beta-Spec – Spectrin beta chain, Drosophila melanogaster

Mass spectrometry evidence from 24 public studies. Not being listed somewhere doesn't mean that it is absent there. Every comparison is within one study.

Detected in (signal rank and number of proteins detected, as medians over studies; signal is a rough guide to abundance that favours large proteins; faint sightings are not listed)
• head [no. 17 of 4600 (4 studies, 6 to 220)]
• midgut [no. 16 of 1400 (3 studies, 16 to 180)]
• trachea [no. 20 of 700 (1 study)]
• female reproductive tract [no. 50 of 1700 (1 study)]
• flight muscle [no. 110 of 2200 (1 study)]
• whole body [no. 130 of 3100 (3 studies, 32 to 580)]
• male accessory gland [no. 130 of 1500 (1 study)]
• prepupa [no. 340 of 6900 (1 study)]
• testis [no. 350 of 5700 (1 study)]
• larva [no. 370 of 5100 (2 studies, 300 to 450)]
• S2R+ cells [no. 560 of 4200 (1 study)]
• S2 cells [no. 500 of 1400 (1 study)]
• S2 cells (Drosophila melanogaster with Cricket paralysis virus) [no. 510 of 1400 (1 study)]

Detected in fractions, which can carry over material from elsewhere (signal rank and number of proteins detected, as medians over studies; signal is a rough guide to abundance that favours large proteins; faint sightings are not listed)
• brain, mitochondria [no. 15 of 2000 (1 study)]
• ovarian somatic cells, chromatin [no. 16 of 690 (1 study)]
• Kc167 cells, nucleus [no. 54 of 3600 (1 study)]
• embryo, nuclear matrix [no. 380 of 1300 (1 study)]
• L2-4 cells, chromatin [no. 800 of 3400 (1 study)]
• L2-4 cells, soluble nuclear extract [no. 870 of 3800 (1 study)]
• S2 cells, lipid droplets [no. 1100 of 4100 (1 study)]

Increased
• dissected guts of adult female Drosophila melanogaster | P. entomophila infection (16 h) vs uninfected | 1.6x (n=5)

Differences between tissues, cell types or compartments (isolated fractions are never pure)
• Drosophila melanogaster | jump muscle vs flight muscle | 1.3x higher (n=2)